NRAP – nebulin-related anchoring protein in Equus caballus

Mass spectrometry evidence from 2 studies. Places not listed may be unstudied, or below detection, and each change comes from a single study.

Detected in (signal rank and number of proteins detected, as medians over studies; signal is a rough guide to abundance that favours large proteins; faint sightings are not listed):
* right atrium [#420 of 4800 (1 study)]
* right ventricle [#610 of 4600 (1 study)]
* left ventricle [#630 of 4500 (1 study)]
* left atrium [#980 of 3500 (2 studies, 470 to 1500)]